== Neurospora crassa NCU00591, Methylcrotonoyl-CoA carboxylase subunit alpha ==

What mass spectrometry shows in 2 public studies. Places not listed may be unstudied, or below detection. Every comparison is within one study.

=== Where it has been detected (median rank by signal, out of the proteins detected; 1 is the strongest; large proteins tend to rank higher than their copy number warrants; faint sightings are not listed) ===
- conidia: no. 300 of 3600 (1 study)
- mycelium: no. 1700 of 3600 (1 study)
- cultured cells: no. 2000 of 3600 (1 study)